# si:ch73-366l1.5, FILIA-N KH-like domain-containing protein in Danio rerio

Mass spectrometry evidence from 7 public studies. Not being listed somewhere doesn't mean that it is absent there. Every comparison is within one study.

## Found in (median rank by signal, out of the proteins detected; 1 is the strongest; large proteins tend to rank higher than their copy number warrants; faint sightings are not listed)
- larval trunk — #190 of 5700 (1 study)
- eye — #880 of 2700 (1 study)
- larva — #1100 of 3700 (2 studies, 750 to 1500)
- embryo — #1600 of 3800 (3 studies, 320 to 3100)